# psaB – Photosystem I P700 chlorophyll a apoprotein A2 in Arabidopsis thaliana [P56767]

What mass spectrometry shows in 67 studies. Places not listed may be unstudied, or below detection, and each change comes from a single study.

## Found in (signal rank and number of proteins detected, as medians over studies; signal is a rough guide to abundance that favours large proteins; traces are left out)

shoot  rank 28 of 4400 (5 studies, 13 to 200)
rosette  rank 28 of 2700 (4 studies, 15 to 75)
leaf  rank 39 of 2500 (13 studies, middle half 24 to 74)
leaf epidermis  rank 82 of 3700 (1 study)
seedling  rank 86 of 3800 (16 studies, middle half 34 to 220)
leaf epidermis (Arabidopsis thaliana with Fusarium graminearum)  rank 85 of 3600 (1 study)
whole plant  rank 220 of 4600 (5 studies, 110 to 1500)
seedling (Arabidopsis thaliana with Actinacidiphila cocklensis)  rank 210 of 2400 (1 study)
seedling (Arabidopsis thaliana with Actinacidiphila bryophytorum)  rank 210 of 2400 (1 study)
leaf trichomes  rank 150 of 940 (1 study)
seed  rank 1600 of 7800 (1 study)
embryo  rank 800 of 1900 (1 study)
dry seed  rank 1200 of 2800 (1 study)
root  rank 1700 of 4800 (3 studies, 350 to 3500)
mature pollen  rank 1500 of 3700 (1 study)

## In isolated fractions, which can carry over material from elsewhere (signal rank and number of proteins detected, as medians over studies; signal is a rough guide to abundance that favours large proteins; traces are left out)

shoot, thylakoids  rank 4 of 2600 (1 study)
thylakoid, stroma lamellae  rank 3 of 410 (1 study)
leaf, chloroplasts  rank 8 of 1400 (1 study)
thylakoid, grana  rank 6 of 240 (1 study)
chloroplasts  rank 20 of 2000 (2 studies, 6 to 34)
leaf, thylakoid membranes  rank 22 of 1100 (3 studies, 21 to 22)
leaf, thylakoid BN-PAGE band 3  rank 23 of 380 (1 study)
leaf, cell wall  rank 62 of 2300 (1 study)
leaf, soluble fraction  rank 90 of 2000 (2 studies, 69 to 110)
leaf, membranes  rank 95 of 2000 (2 studies, 5 to 180)
leaf, thylakoid BN-PAGE band 2  rank 55 of 440 (1 study)
leaf, thylakoid BN-PAGE band 1  rank 63 of 460 (1 study)
inflorescence, nuclei-enriched extract  rank 230 of 3200 (1 study)
root, plasma membrane  rank 380 of 4800 (1 study)
leaf, Golgi apparatus  rank 160 of 730 (1 study)
leaf nuclei, nuclear extract  rank 370 of 1600 (1 study)
seed, polysomes  rank 750 of 5300 (1 study)
seed, monosomes  rank 1400 of 5900 (1 study)

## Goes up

YFP-AFP2 overexpression vs dwa1 dwa2 double mutant, both in dwa1 dwa2 background — dry seeds of Arabidopsis thaliana — 7× (n=3)
cold (5 °C, 7 days) in the dark vs 20 °C at standard light, both with dexamethasone — leaves of hydroponically grown Arabidopsis thaliana Col-0 wild-type plants — 3.5×
72 h white light vs 0 h (etiolated) — whole seedlings of Arabidopsis thaliana Col-0 grown 3 days in the dark — 2.3× (n=3)
96 h white light vs 0 h (etiolated) — whole seedlings of Arabidopsis thaliana Col-0 grown 3 days in the dark — 1.9× (n=3)
light-grown vs dark-grown — Arabidopsis thaliana cell suspension cultures — quantified only in light (n=4)

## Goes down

iron deficiency vs control — rosette leaves of hydroponically grown Arabidopsis thaliana Col-0 plants — 1.8× (n=4)
simultaneous copper and iron deficiency vs control — rosette leaves of hydroponically grown Arabidopsis thaliana Col-0 plants — 2.9× (n=4)
Cvi-0 vs Col-0, imbibed seeds, polysomal fraction — seeds of Arabidopsis thaliana accession Cvi-0 vs seeds of Arabidopsis thaliana accession Col-0 — 3× (n=3)
gun1-101 clpc1 double mutant (20 days) vs wild type (11 days) — seedlings of Arabidopsis thaliana Col-0 — 5.3× (n=3)
bpg2-2 mutant vs wild type — 3-day-old Arabidopsis thaliana seedlings — 8.4× (n=3)
heterozygous uS10c deletion vs wild type — 3-day-old Arabidopsis thaliana seedlings — 1.9× (n=3)
bpg2 mutant with heterozygous uS10c deletion vs wild type — 3-day-old Arabidopsis thaliana seedlings — 27× (n=3)
150 mM NaCl for 2 days vs untreated, in Col-0 — seedlings of Arabidopsis thaliana Col-0 — 2.4× (n=3)
chs5 mutant vs Col-0 wild type, both mock-inoculated — axenic Arabidopsis thaliana seedlings grown in vitro for 24 days — 1.6× (n=3)
lincomycin vs untreated, in Col-0 — 6-day-old Arabidopsis thaliana Col-0 seedlings — quantified only in Col-0 control (n=3)
var1-1 mutant vs wild type, under cold stress at 12 °C — whole Arabidopsis thaliana plants — 1100× (n=3)
48 h phosphate resupply vs continued phosphate starvation — shoots of Arabidopsis thaliana seedlings — 1.9× (n=4)
proUBQ10::sfGFP-MfnG (OMY-producing) vs wild type — shoots of 14-day-old Arabidopsis thaliana seedlings grown on MS Gelzan plates — 2.2× (n=3)
carbon starvation vs control with carbon — Arabidopsis thaliana Col-0 plants — 1.9× (n=4)
carbon starvation vs control with carbon, in atg5 knockout — Arabidopsis thaliana plants — 2.6× (n=4)
carbon starvation vs control with carbon, in atg7 knockout — Arabidopsis thaliana plants — 3.5× (n=4)
carbon starvation vs control with carbon, in atg8 nine-gene mutant — Arabidopsis thaliana plants — 4.6× (n=4)

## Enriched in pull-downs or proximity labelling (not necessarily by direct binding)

SWP73B-YFP pull-down vs YFP-only control — anti-GFP pull-downs from three-week-old Arabidopsis thaliana plants — 2× (n=6)

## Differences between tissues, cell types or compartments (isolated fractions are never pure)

purified trichomes vs trichome-depleted leaf — Arabidopsis thaliana — 10× lower (n=4)